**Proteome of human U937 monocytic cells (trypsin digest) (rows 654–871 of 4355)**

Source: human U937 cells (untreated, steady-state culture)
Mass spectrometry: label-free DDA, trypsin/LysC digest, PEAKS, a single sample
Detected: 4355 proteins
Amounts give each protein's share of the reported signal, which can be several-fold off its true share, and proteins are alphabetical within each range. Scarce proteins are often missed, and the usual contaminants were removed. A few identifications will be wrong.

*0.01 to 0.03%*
L-aminoadipate-semialdehyde dehydrogenase-phosphopantetheinyl transferase (AASDHPPT) [Q9NRN7]; Costars family protein ABRACL (ABRACL) [Q9P1F3]; 3-ketoacyl-CoA thiolase, peroxisomal (ACAA1) [P09110]; Cytoplasmic aconitate hydratase (ACO1) [P21399]; Alpha-centractin (ACTR1A) [P61163]; Adhesion G protein-coupled receptor E5 (ADGRE5) [P48960]; Alcohol dehydrogenase class-3 (ADH5) [P11766]; Acireductone dioxygenase (ADI1) [Q9BV57]; Mitochondrial inner membrane m-AAA protease component AFG3L2 (AFG3L2) [Q9Y4W6]; Aminoacyl tRNA synthase complex-interacting multifunctional protein 1 (AIMP1) [Q12904]; Annexin A1 (ANXA1) [P04083]; Annexin A11 (ANXA11) [P50995]; ADP-ribosylation factor 4 (ARF4) [P18085]; Rho GTPase-activating protein 4 (ARHGAP4) [P98171].
Acid ceramidase (ASAH1) [Q13510]; Ubiquitin-like-conjugating enzyme ATG3 (ATG3) [Q9NT62]; Sodium/potassium-transporting ATPase subunit beta-3 (ATP1B3) [P54709]; ATP synthase F(1) complex subunit alpha, mitochondrial (ATP5F1A) [P25705]; ATP synthase F(0) complex subunit e, mitochondrial (ATP5ME) [P56385]; ATP synthase F(0) complex subunit f, mitochondrial (ATP5MF) [P56134]; ATP synthase F(0) complex subunit g, mitochondrial (ATP5MG) [O75964]; V-type proton ATPase subunit B, brain isoform (ATP6V1B2) [P21281]; Large proline-rich protein BAG6 (BAG6) [P46379]; Tyrosine-protein kinase BAZ1B (BAZ1B) [Q9UIG0]; Branched-chain-amino-acid aminotransferase, cytosolic (BCAT1) [P54687]; Flavin reductase (NADPH) (BLVRB) [P30043]; Mitotic checkpoint protein BUB3 (BUB3) [O43684]; Protein BUD31 homolog (BUD31) [P41223].
Probable cysteine--tRNA ligase, mitochondrial (CARS2) [Q9HA77]; Carbonyl reductase [NADPH] 1 (CBR1) [P16152]; Cell division cycle and apoptosis regulator protein 1 (CCAR1) [Q8IX12]; Cell division cycle 5-like protein (CDC5L) [Q99459]; CCAAT/enhancer-binding protein zeta (CEBPZ) [Q03701]; CUGBP Elav-like family member 2 (CELF2) [O95319]; Chromosome alignment-maintaining phosphoprotein 1 (CHAMP1) [Q96JM3]; Coiled-coil-helix-coiled-coil-helix domain-containing protein 2 (CHCHD2) [Q9Y6H1]; Charged multivesicular body protein 4b (CHMP4B) [Q9H444]; Anamorsin (CIAPIN1) [Q6FI81]; Chloride intracellular channel protein 4 (CLIC4) [Q9Y696]; ATP-dependent clpX-like chaperone, mitochondrial (CLPX) [O76031]; Clathrin light chain A (CLTA) [P09496]; Cytosolic non-specific dipeptidase (CNDP2) [Q96KP4].
Protein canopy homolog 2 (CNPY2) [Q9Y2B0]; Coatomer subunit beta' (COPB2) [P35606]; Coatomer subunit epsilon (COPE) [O14579]; Coatomer subunit gamma-1 (COPG1) [Q9Y678]; Cleavage and polyadenylation specificity factor subunit 6 (CPSF6) [Q16630]; Exportin-2 (CSE1L) [P55060]; Casein kinase II subunit beta (CSNK2B) [P67870]; DAZ-associated protein 1 (DAZAP1) [Q96EP5]; DNA damage-binding protein 1 (DDB1) [Q16531]; ATP-dependent RNA helicase DDX18 (DDX18) [Q9NVP1]; Probable ATP-dependent RNA helicase DDX20 (DDX20) [Q9UHI6]; Probable ATP-dependent RNA helicase DDX46 (DDX46) [Q7L014]; Exosome complex exonuclease RRP44 (DIS3) [Q9Y2L1]; Dihydrolipoyllysine-residue acetyltransferase component of pyruvate dehydrogenase complex, mitochondrial (DLAT) [P10515].
DnaJ homolog subfamily C member 2 (DNAJC2) [Q99543]; DnaJ homolog subfamily C member 8 (DNAJC8) [O75937]; Dedicator of cytokinesis protein 2 (DOCK2) [Q92608]; Cytoplasmic dynein 1 light intermediate chain 1 (DYNC1LI1) [Q9Y6G9]; Eukaryotic translation initiation factor 3 subunit E (EIF3E) [P60228]; Eukaryotic translation initiation factor 3 subunit F (EIF3F) [O00303]; Emerin (EMD) [P50402]; Extended synaptotagmin-2 (ESYT2) [A0FGR8]; RNA-binding protein EWS (EWSR1) [Q01844]; Constitutive coactivator of PPAR-gamma-like protein 1 (FAM120A) [Q9NZB2]; rRNA 2'-O-methyltransferase fibrillarin (FBL) [P22087]; Peptidyl-prolyl cis-trans isomerase FKBP3 (FKBP3) [Q00688]; Peptidyl-prolyl cis-trans isomerase FKBP5 (FKBP5) [Q13451]; pre-rRNA 2'-O-ribose RNA methyltransferase FTSJ3 (FTSJ3) [Q8IY81].
Lysosomal alpha-glucosidase (GAA) [P10253]; Galactokinase (GALK1) [P51570]; ATPase GET3 (GET3) [O43681]; Beta-galactosidase (GLB1) [P16278]; Glutaredoxin-3 (GLRX3) [O76003]; Glutamate dehydrogenase 1, mitochondrial (GLUD1) [P00367]; Glutamine synthetase (GLUL) [P15104]; Guanine nucleotide-binding protein G(I)/G(S)/G(T) subunit beta-1 (GNB1) [P62873]; Guanine nucleotide-binding protein G(I)/G(S)/G(T) subunit beta-2 (GNB2) [P62879]; G-patch domain and KOW motifs-containing protein (GPKOW) [Q92917]; Growth factor receptor-bound protein 2 (GRB2) [P62993]; Glyoxylate reductase/hydroxypyruvate reductase (GRHPR) [Q9UBQ7]; Histone H1.2 (H1-2) [P16403]; Hepatoma-derived growth factor (HDGF) [P51858].
Beta-hexosaminidase subunit beta (HEXB) [P07686]; 3-hydroxyisobutyrate dehydrogenase, mitochondrial (HIBADH) [P31937]; Adenosine 5'-monophosphoramidase HINT2 (HINT2) [Q9BX68]; Hexokinase-1 (HK1) [P19367]; High mobility group protein B1 (HMGB1) [P09429]; Heterogeneous nuclear ribonucleoprotein D0 (HNRNPD) [Q14103]; HCLS1-binding protein 3 (HS1BP3) [Q53T59]; Heat shock 70 kDa protein 14 (HSPA14) [Q0VDF9]; 17S U2 SnRNP complex component HTATSF1 (HTATSF1) [O43719]; Isoleucine--tRNA ligase, mitochondrial (IARS2) [Q9NSE4]; Intercellular adhesion molecule 1 (ICAM1) [P05362]; Insulin-degrading enzyme (IDE) [P14735]; Cation-independent mannose-6-phosphate receptor (IGF2R) [P11717]; Protein Red (IK) [Q13123].
Importin-4 (IPO4) [Q8TEX9]; Integrin alpha-M (ITGAM) [P11215]; Integrin beta-1 (ITGB1) [P05556]; Kinesin-1 heavy chain (KIF5B) [P33176]; Importin subunit alpha-1 (KPNA2) [P52292]; Leucine-rich repeat-containing protein 47 (LRRC47) [Q8N1G4]; Luc7-like protein 3 (LUC7L3) [O95232]; Acyl-protein thioesterase 1 (LYPLA1) [O75608]; Core histone macro-H2A.1 (MACROH2A1) [O75367]; Mitogen-activated protein kinase 1 (MAPK1) [P28482]; S-adenosylmethionine synthase isoform type-2 (MAT2A) [P31153]; Membrane-bound acylglycerophosphatidylinositol O-acyltransferase MBOAT7 (MBOAT7) [Q96N66]; MMS19 nucleotide excision repair protein homolog (MMS19) [Q96T76]; mRNA turnover protein 4 homolog (MRTO4) [Q9UKD2].
DNA mismatch repair protein Msh2 (MSH2) [P43246]; Metastasis-associated protein MTA2 (MTA2) [O94776]; Mitochondrial carrier homolog 2 (MTCH2) [Q9Y6C9]; Monofunctional C1-tetrahydrofolate synthase, mitochondrial (MTHFD1L) [Q6UB35]; Exosome RNA helicase MTR4 (MTREX) [P42285]; Unconventional myosin-If (MYO1F) [O00160]; Unconventional myosin-Ig (MYO1G) [B0I1T2]; Alpha-soluble NSF attachment protein (NAPA) [P54920]; RNA cytidine acetyltransferase (NAT10) [Q9H0A0]; H/ACA ribonucleoprotein complex subunit 2 (NHP2) [Q9NX24]; NF-kappa-B-repressing factor (NKRF) [O15226]; Nucleolar complex protein 2 homolog (NOC2L) [Q9Y3T9]; Puromycin-sensitive aminopeptidase (NPEPPS) [P55786]; NSFL1 cofactor p47 (NSFL1C) [Q9UNZ2].
Cleavage and polyadenylation specificity factor subunit 5 (NUDT21) [O43809]; Nuclear pore complex protein Nup93 (NUP93) [Q8N1F7]; Ornithine aminotransferase, mitochondrial (OAT) [P04181]; Serine/threonine-protein kinase OSR1 (OXSR1) [O95747]; Prolyl 3-hydroxylase 1 (P3H1) [Q32P28]; Polyadenylate-binding protein 1 (PABPC1) [P11940]; Serine/threonine-protein kinase PAK 2 (PAK2) [Q13177]; Phosducin-like protein 3 (PDCL3) [Q9H2J4]; [Pyruvate dehydrogenase (acetyl-transferring)] kinase isozyme 1, mitochondrial (PDK1) [Q15118]; Xaa-Pro dipeptidase (PEPD) [P12955]; Prefoldin subunit 5 (PFDN5) [Q99471]; 6-phosphogluconolactonase (PGLS) [O95336]; Presequence protease, mitochondrial (PITRM1) [Q5JRX3]; Procollagen-lysine,2-oxoglutarate 5-dioxygenase 1 (PLOD1) [Q02809].
Proteolipid protein 2 (PLP2) [Q04941]; DNA polymerase delta catalytic subunit (POLD1) [P28340]; DNA-directed RNA polymerase II subunit RPB1 (POLR2A) [P24928]; DNA-directed RNA polymerases I, II, and III subunit RPABC1 (POLR2E) [P19388]; Serine/threonine-protein phosphatase 2A catalytic subunit alpha isoform (PPP2CA) [P67775]; Palmitoyl-protein thioesterase 1 (PPT1) [P50897]; PML-RARA-regulated adapter molecule 1 (PRAM1) [Q96QH2]; U4/U6 small nuclear ribonucleoprotein Prp4 (PRPF4) [O43172]; Pre-mRNA-processing factor 6 (PRPF6) [O94906]; 26S proteasome regulatory subunit 4 (PSMC1) [P62191]; 26S proteasome non-ATPase regulatory subunit 13 (PSMD13) [Q9UNM6]; 26S proteasome non-ATPase regulatory subunit 2 (PSMD2) [Q13200]; 26S proteasome non-ATPase regulatory subunit 9 (PSMD9) [O00233]; Protein-tyrosine kinase 2-beta (PTK2B) [Q14289].
Rab11 family-interacting protein 1 (RAB11FIP1) [Q6WKZ4]; Rab3 GTPase-activating protein non-catalytic subunit (RAB3GAP2) [Q9H2M9]; Ras-related protein Rab-44 (RAB44) [Q7Z6P3]; Ras-related protein Rab-5C (RAB5C) [P51148]; UV excision repair protein RAD23 homolog B (RAD23B) [P54727]; Ras-related protein Ral-B (RALB) [P11234]; E3 SUMO-protein ligase RanBP2 (RANBP2) [P49792]; RAS protein activator like-3 (RASAL3) [Q86YV0]; Ras association domain-containing protein 2 (RASSF2) [P50749]; Ribonucleoprotein PTB-binding 1 (RAVER1) [Q8IY67]; Retinoblastoma-associated protein (RB1) [P06400]; RNA-binding protein 14 (RBM14) [Q96PK6]; RNA-binding protein 8A (RBM8A) [Q9Y5S9]; Replication factor C subunit 3 (RFC3) [P40938].
Replication protein A 32 kDa subunit (RPA2) [P15927]; Replication protein A 14 kDa subunit (RPA3) [P35244]; Ubiquitin-ribosomal protein eS31 fusion protein (RPS27A) [P62979]; Phosphatidylinositol-3-phosphatase SAC1 (SACM1L) [Q9NTJ5]; SUMO-activating enzyme subunit 1 (SAE1) [Q9UBE0]; Histone deacetylase complex subunit SAP18 (SAP18) [O00422]; Succinate dehydrogenase [ubiquinone] flavoprotein subunit, mitochondrial (SDHA) [P31040]; Vesicle-trafficking protein SEC22b (SEC22B) [O75396]; Protein transport protein Sec23A (SEC23A) [Q15436]; Protein transport protein Sec61 subunit beta (SEC61B) [P60468]; Splicing factor 3A subunit 3 (SF3A3) [Q12874]; Splicing factor 3B subunit 6 (SF3B6) [Q9Y3B4]; Superkiller complex protein 8 (SKIC8) [Q9GZS3]; Neutral amino acid transporter A (SLC1A4) [P43007].
Structural maintenance of chromosomes flexible hinge domain-containing protein 1 (SMCHD1) [A6NHR9]; Spermine synthase (SMS) [P52788]; Synaptosomal-associated protein 23 (SNAP23) [O00161]; Small nuclear ribonucleoprotein F (SNRPF) [P62306]; Sorting nexin-5 (SNX5) [Q9Y5X3]; Signal recognition particle subunit SRP68 (SRP68) [Q9UHB9]; Signal recognition particle receptor subunit alpha (SRPRA) [P08240]; Signal recognition particle receptor subunit beta (SRPRB) [Q9Y5M8]; Serine/arginine-rich splicing factor 10 (SRSF10) [O75494]; Serine/arginine-rich splicing factor 4 (SRSF4) [Q08170]; Serine/arginine-rich splicing factor 6 (SRSF6) [Q13247]; Serine/arginine-rich splicing factor 9 (SRSF9) [Q13242]; Translocon-associated protein subunit alpha (SSR1) [P43307]; Dolichyl-diphosphooligosaccharide--protein glycosyltransferase subunit STT3A (STT3A) [P46977].
Tyrosine-protein kinase SYK (SYK) [P43405]; TAR DNA-binding protein 43 (TARDBP) [Q13148]; Threonine--tRNA ligase 1, cytoplasmic (TARS1) [P26639]; Tubulin-folding cofactor B (TBCB) [Q99426]; Transducin beta-like protein 3 (TBL3) [Q12788]; THO complex subunit 2 (THOC2) [Q8NI27]; Thimet oligopeptidase (THOP1) [P52888]; Mitochondrial import inner membrane translocase subunit Tim13 (TIMM13) [Q9Y5L4]; Translation machinery-associated protein 7 (TMA7) [Q9Y2S6]; Heat shock protein 75 kDa, mitochondrial (TRAP1) [Q12931]; Pre-rRNA-processing protein TSR1 homolog (TSR1) [Q2NL82]; Alpha-taxilin (TXLNA) [P40222]; Uridine 5'-monophosphate synthase (UMPS) [P11172]; Protein unc-45 homolog A (UNC45A) [Q9H3U1].
Cytochrome b-c1 complex subunit 2, mitochondrial (UQCRC2) [P22695]; U3 small nucleolar RNA-associated protein 18 homolog (UTP18) [Q9Y5J1]; Proto-oncogene vav (VAV1) [P15498]; Wings apart-like protein homolog (WAPL) [Q7Z5K2]; Ribosome biogenesis protein WDR12 (WDR12) [Q9GZL7]; WD repeat-containing protein 36 (WDR36) [Q8NI36]; Exportin-5 (XPO5) [Q9HAV4]; 14-3-3 protein eta (YWHAH) [Q04917].